Membrane bound O-acyltransferase domain containing 7 (MBOAT7) in Sus scrofa

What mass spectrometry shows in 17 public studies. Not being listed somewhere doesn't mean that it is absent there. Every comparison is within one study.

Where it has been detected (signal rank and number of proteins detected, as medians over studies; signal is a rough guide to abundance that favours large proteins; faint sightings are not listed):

* anterior pituitary cells [#1500 of 6400 (1 study)]
* pancreatic ductal organoids [#2100 of 8300 (1 study)]
* liver [#1900 of 5600 (1 study)]
* cecum [#1600 of 3500 (1 study)]
* endometrium [#1900 of 5100 (1 study)]
* pancreas [#2200 of 6500 (2 studies, 2100 to 2400)]
* granulosa cells [#1800 of 3700 (2 studies, 1200 to 2400)]
* IPEC-J2 cells (Sus scrofa with Salmonella enterica) [#1400 of 2100 (1 study)]
* caudate nucleus [#2200 of 5100 (1 study)]
* duodenum [#1900 of 3500 (1 study)]
* pituitary gland [#2500 of 6400 (1 study)]
* lung [#2500 of 6100 (1 study)]
* airway leukocytes [#1600 of 2400 (1 study)]
* proximal colon [#1900 of 3500 (1 study)]
* lung [#2400 of 4600 (1 study)]
* kidney [#2300 of 3300 (1 study)]
* cerebral cortex [#3000 of 4600 (1 study)]
* longissimus dorsi muscle [#3300 of 5100 (1 study)]